**Oryza sativa Os06g0548000 Aspartate aminotransferase**

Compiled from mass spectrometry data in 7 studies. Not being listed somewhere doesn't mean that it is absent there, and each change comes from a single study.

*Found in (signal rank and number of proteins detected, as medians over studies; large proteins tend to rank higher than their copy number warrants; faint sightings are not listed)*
- shoot (Oryza sativa with Rhizoctonia solani); no. 690 of 4300 (1 study)
- shoot; no. 750 of 4300 (1 study)
- seedling; no. 740 of 4200 (1 study)
- seed; no. 1100 of 6000 (1 study)
- leaf; no. 1600 of 7700 (4 studies, 810 to 2100)
- cultured cells; no. 1300 of 1900 (1 study)

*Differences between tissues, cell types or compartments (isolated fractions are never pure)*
- Oryza sativa | seed vs leaf | 1.6× higher (n=3)